Proteins in serum extracellular vesicle preparations from HIV-negative South African adults who did not develop tuberculosis [1-183 of 367]

Extracellular vesicles were precipitated with a commercial polymer reagent (ExoQuick) from serum of HIV-negative adults enrolled in a tuberculosis risk study. These participants did not develop TB during 15 months of follow-up. Proteins were separated briefly on a gel to remove the polymer, digested with trypsin, and measured by label-free data-independent acquisition.

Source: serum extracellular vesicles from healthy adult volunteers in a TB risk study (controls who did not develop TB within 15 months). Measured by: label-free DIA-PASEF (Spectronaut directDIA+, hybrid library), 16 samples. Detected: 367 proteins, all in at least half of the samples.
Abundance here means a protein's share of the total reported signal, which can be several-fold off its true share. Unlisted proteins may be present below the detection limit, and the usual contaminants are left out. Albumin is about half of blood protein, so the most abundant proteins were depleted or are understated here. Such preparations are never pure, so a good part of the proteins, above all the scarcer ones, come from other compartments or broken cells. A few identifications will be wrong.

ALB [P02768]: 8.8%, usual location: secreted; IGHG1 [P01857]: 7.6%, usual location: secreted and cell membrane; APOA1 [P02647]: 6.2%, usual location: secreted; A2M [P01023]: 5.3%, usual location: secreted; C3 [P01024]: 4.9%, usual location: secreted and cell surface; IGKC [P01834]: 4.5%, usual location: secreted and cell membrane; HP [P00738]: 4.3%, usual location: secreted; IGHA2 [P01877]: 3.3%, usual location: secreted and cell membrane; IGHM [P01871]: 3%, usual location: secreted and cell membrane; SERPINA1 [P01009]: 3%, usual location: secreted and endoplasmic reticulum; IGHA1 [P01876]: 2.9%, usual location: secreted and cell membrane; IGHG2 [P01859]: 2.2%, usual location: secreted and cell membrane; IGLC2/IGLC3 [P0DOY2]: 2.1%, usual location: secreted and cell membrane; C4A [P0C0L4]: 1.7%, usual location: secreted and synapse; IGKV3D-11/IGKV3-11 [A0A0A0MRZ8]: 1.6%, usual location: secreted and cell membrane; FN1 [P02751]: 1.5%, usual location: secreted and extracellular space; IGKV3-7 [A0A075B6H7]: 1.4%, usual location: secreted and cell membrane.
IGKV3-20 [P01619]: 1.3%, usual location: secreted and cell membrane; ITIH2 [P19823]: 1.3%, usual location: secreted; TF [P02787]: 1.2%, usual location: secreted; GSN [P06396]: 1.1%, usual location: cytoplasm and cytoskeleton; APOB [P04114]: 1.1%, usual location: cytoplasm and secreted; SERPINA3 [P01011]: 1.1%, usual location: secreted; IGHV3OR16-9 [A0A0B4J2B5]: 1.1%; APOE [P02649]: 1.1%, usual location: secreted and extracellular space; CP [P00450]: 1%, usual location: secreted; SERPINC1 [P01008]: 1%, usual location: secreted and extracellular space; C4BPA [P04003]: 1%, usual location: secreted; HPX [P02790]: 0.92%, usual location: secreted; IGLL5 [B9A064]: 0.87%, usual location: secreted; CFB [P00751]: 0.85%, usual location: secreted and cell surface; CLU [P10909]: 0.83%, usual location: secreted and cytoplasm; SERPING1 [P05155]: 0.72%, usual location: secreted; HRG [P04196]: 0.66%, usual location: secreted.
IGHG4 [P01861]: 0.65%, usual location: secreted and cell membrane; IGKV2-28/IGKV2D-28 [A0A075B6P5]: 0.54%, usual location: secreted and cell membrane; APOA4 [P06727]: 0.53%, usual location: secreted; GC [P02774]: 0.52%, usual location: secreted; SERPIND1 [P05546]: 0.49%; C1QA [P02745]: 0.48%, usual location: secreted and cell surface; ITIH1 [P19827]: 0.48%, usual location: secreted; APOD [P05090]: 0.48%, usual location: secreted; ITIH4 [Q14624]: 0.48%, usual location: secreted; IGHG3 [P01860]: 0.47%, usual location: secreted and cell membrane; APCS [P02743]: 0.44%, usual location: secreted; VTN [P04004]: 0.42%, usual location: secreted and extracellular space; PLG [P00747]: 0.42%, usual location: secreted; C1S [P09871]: 0.4%, usual location: secreted and cell surface; IGLV4-3 [A0A075B6K6]: 0.38%, usual location: secreted and cell membrane; IGHV3-72 [A0A0B4J1Y9]: 0.33%, usual location: secreted and cell membrane; ITIH3 [Q06033]: 0.32%, usual location: secreted.
HBB [P68871]: 0.32%; AGT [P01019]: 0.32%, usual location: secreted; PON1 [P27169]: 0.31%, usual location: secreted and extracellular space; APOA2 [P02652]: 0.31%, usual location: secreted; A1BG [P04217]: 0.3%, usual location: secreted; APOL1 [O14791]: 0.29%, usual location: secreted; IGLV8-61 [A0A075B6I0]: 0.29%, usual location: secreted and cell membrane; SAA4 [P35542]: 0.28%, usual location: secreted; KNG1 [P01042]: 0.27%, usual location: secreted and extracellular space; JCHAIN [P01591]: 0.26%, usual location: secreted; IGLV1-51 [P01701]: 0.24%, usual location: secreted and cell membrane; KLKB1 [P03952]: 0.23%, usual location: secreted; CFH [P08603]: 0.21%, usual location: secreted; TTR [P02766]: 0.21%, usual location: secreted and cytoplasm; LPA [P08519]: 0.21%; C5 [P01031]: 0.2%, usual location: secreted and target cell membrane; C9 [P02748]: 0.2%, usual location: secreted and target cell membrane.
C1QC [P02747]: 0.19%, usual location: secreted and cell surface; C1QB [P02746]: 0.18%, usual location: secreted and cell surface; HBA1 [P69905]: 0.17%; AMBP [P02760]: 0.16%, usual location: secreted and endoplasmic reticulum; LRG1 [P02750]: 0.16%, usual location: secreted; PROS1 [P07225]: 0.15%, usual location: secreted; CD5L [O43866]: 0.15%, usual location: secreted and cytoplasm; IGLV7-43 [P04211]: 0.14%, usual location: secreted and cell membrane; APOH [P02749]: 0.13%, usual location: secreted; IGKV3D-15 [A0A087WSY6]: 0.13%, usual location: secreted and cell membrane; APOM [O95445]: 0.13%, usual location: secreted; ORM1 [P02763]: 0.12%, usual location: secreted; IGLV1-47 [P01700]: 0.11%, usual location: secreted and cell membrane; SERPINF1 [P36955]: 0.11%, usual location: secreted and melanosome; THBS1 [P07996]: 0.11%, usual location: secreted and cell surface; SERPINF2 [P08697]: 0.1%, usual location: secreted; IGHV1OR15-1 [A0A075B7D0]: 0.1%.
IGLV2-11 [P01706]: 0.1%, usual location: secreted and cell membrane; HYDIN [Q4G0P3]: 0.092%, usual location: cell projection and cilium; C6 [P13671]: 0.092%, usual location: secreted and target cell membrane; C1RL [Q9NZP8]: 0.091%, usual location: secreted; IGKV2D-24/IGKV2-24 [A0A075B6R9]: 0.087%, usual location: secreted and cell membrane; IGFALS [P35858]: 0.086%, usual location: secreted and extracellular space; IGLV4-69 [A0A075B6H9]: 0.081%, usual location: secreted and cell membrane; IGKV4-1 [P06312]: 0.08%, usual location: secreted and cell membrane; IGHV3-7 [P01780]: 0.08%, usual location: secreted and cell membrane; C8A [P07357]: 0.075%, usual location: secreted and target cell membrane; ECM1 [Q16610]: 0.073%, usual location: secreted and extracellular space; A0A0G2JRQ6 (Ig-like domain-containing protein): 0.064%; F2 [P00734]: 0.061%, usual location: secreted and extracellular space; AHSG [P02765]: 0.06%, usual location: secreted; CPN1 [P15169]: 0.058%, usual location: secreted and extracellular space; IGHD [P01880]: 0.058%, usual location: secreted and cell membrane; IGHV6-1 [A0A0B4J1U7]: 0.058%, usual location: secreted and cell membrane.
HPR [P00739]: 0.055%, usual location: secreted; C2 [P06681]: 0.055%, usual location: secreted and cell surface; LGALS3BP [Q08380]: 0.054%, usual location: secreted and extracellular space; F12 [P00748]: 0.054%, usual location: secreted; PF4/PF4V1 [P02776]: 0.053%, usual location: secreted; IGHV3-74 [A0A0B4J1X5]: 0.052%, usual location: secreted and cell membrane; IGLV3-10 [A0A075B6K4]: 0.051%, usual location: secreted and cell membrane; C8G [P07360]: 0.05%, usual location: secreted and target cell membrane; C1R [P00736]: 0.048%, usual location: secreted and cell surface; IGLV9-49 [A0A0B4J1Y8]: 0.047%, usual location: secreted and cell membrane; NANP [Q8TBE9]: 0.045%; AFM [P43652]: 0.044%, usual location: secreted; C4B [P0C0L5]: 0.042%, usual location: secreted and synapse; VWF [P04275]: 0.041%, usual location: secreted and extracellular space; AZGP1 [P25311]: 0.039%, usual location: secreted; IGLV1-40 [P01703]: 0.039%, usual location: secreted and cell membrane; CPN2 [P22792]: 0.038%, usual location: secreted.
FCN3 [O75636]: 0.037%, usual location: secreted; A0A0J9YY99 (Ig-like domain-containing protein): 0.036%; GPLD1 [P80108]: 0.036%, usual location: secreted; FETUB [Q9UGM5]: 0.033%, usual location: secreted; IGHV2-70D [A0A0C4DH43]: 0.032%, usual location: secreted and cell membrane; MASP2 [O00187]: 0.031%, usual location: secreted; PPBP [P02775]: 0.031%, usual location: secreted; FGA [P02671]: 0.029%, usual location: secreted; PGLYRP2 [Q96PD5]: 0.029%, usual location: secreted and membrane; IGLL1 [P15814]: 0.028%, usual location: endoplasmic reticulum and secreted; SERPINA6 [P08185]: 0.028%, usual location: secreted; IGLV3-21 [P80748]: 0.028%, usual location: secreted and cell membrane; SERPINA5 [P05154]: 0.027%, usual location: secreted and extracellular space; IGHV3-49 [A0A0A0MS15]: 0.027%, usual location: secreted and cell membrane; CDH5 [P33151]: 0.025%, usual location: cell junction and adherens junction; APOC3 [P02656]: 0.024%, usual location: secreted; IGLV2-18 [A0A075B6J9]: 0.024%, usual location: secreted and cell membrane.
C8B [P07358]: 0.024%, usual location: secreted and target cell membrane; IGLV3-9 [A0A075B6K5]: 0.023%, usual location: secreted and cell membrane; CFI [P05156]: 0.022%, usual location: secreted and extracellular space; THBS4 [P35443]: 0.021%, usual location: endoplasmic reticulum and sarcoplasmic reticulum; RBP4 [P02753]: 0.021%, usual location: secreted; ACTB [P60709]: 0.02%, usual location: cytoplasm and cytoskeleton; ADIPOQ [Q15848]: 0.02%, usual location: secreted; C7 [P10643]: 0.019%, usual location: secreted and target cell membrane; IGLV3-25 [P01717]: 0.019%, usual location: secreted and cell membrane; ORM2 [P19652]: 0.019%, usual location: secreted; FBLN1 [P23142]: 0.019%, usual location: secreted and extracellular space; IGHV5-10-1 [A0A0J9YXX1]: 0.018%, usual location: secreted and cell membrane; APOF [Q13790]: 0.018%, usual location: secreted; PZP [P20742]: 0.018%, usual location: secreted; MST1 [P26927]: 0.017%, usual location: secreted; LUM [P51884]: 0.017%, usual location: secreted and extracellular space; IGHV3-15 [A0A0B4J1V0]: 0.017%, usual location: secreted and cell membrane.
TNXB [P22105]: 0.017%, usual location: secreted and extracellular space; IGHV5-51 [A0A0C4DH38]: 0.016%, usual location: secreted and cell membrane; IGKV2-30 [P06310]: 0.015%, usual location: secreted and cell membrane; PRG4 [Q92954]: 0.015%, usual location: secreted; IGLC7 [A0M8Q6]: 0.015%, usual location: secreted and cell membrane; SERPINA4 [P29622]: 0.013%, usual location: secreted; CRTAC1 [Q9NQ79]: 0.013%, usual location: secreted and extracellular space; F10 [P00742]: 0.012%, usual location: secreted; TFRC [P02786]: 0.011%, usual location: cell membrane and melanosome; IGKV6D-21 [A0A0A0MT36]: 0.011%, usual location: secreted and cell membrane; HSPA5 [P11021]: 0.011%, usual location: endoplasmic reticulum and melanosome; PLTP [P55058]: 0.011%, usual location: secreted and nucleus; F5 [P12259]: 0.011%, usual location: secreted; SERPINA10 [Q9UK55]: 0.011%, usual location: secreted; CAMP [P49913]: 0.011%, usual location: secreted and vesicle; LCAT [P04180]: 0.01%, usual location: secreted; APOC2 [P02655]: 0.0099%, usual location: secreted.
PIGR [P01833]: 0.0094%, usual location: cell membrane and secreted; SELENOP [P49908]: 0.0093%, usual location: secreted; COMP [P49747]: 0.0091%, usual location: secreted and extracellular space; CPB2 [Q96IY4]: 0.009%, usual location: secreted; C4BPB [P20851]: 0.0089%, usual location: secreted; HBD [P02042]: 0.0088%; IGFBP3 [P17936]: 0.0083%, usual location: secreted and nucleus; CFHR3 [Q02985]: 0.008%, usual location: secreted; IGKV1-6 [A0A0C4DH72]: 0.0078%, usual location: secreted and cell membrane; IGLV3-19 [P01714]: 0.0077%, usual location: secreted and cell membrane; FCN2 [Q15485]: 0.0077%, usual location: secreted; COLEC11 [Q9BWP8]: 0.0076%, usual location: secreted; IGLV5-39 [A0A0G2JS06]: 0.0076%, usual location: secreted and cell membrane.

The top of the list is made up of classic abundant serum proteins: albumin, immunoglobulins, apolipoproteins, complement factors and protease inhibitors. Polymer precipitation co-isolates plasma proteins and lipoprotein particles along with vesicles, so this profile largely reflects serum rather than vesicle cargo alone. Intracellular proteins such as catalase, endoplasmin and cofilin-1 rank far lower.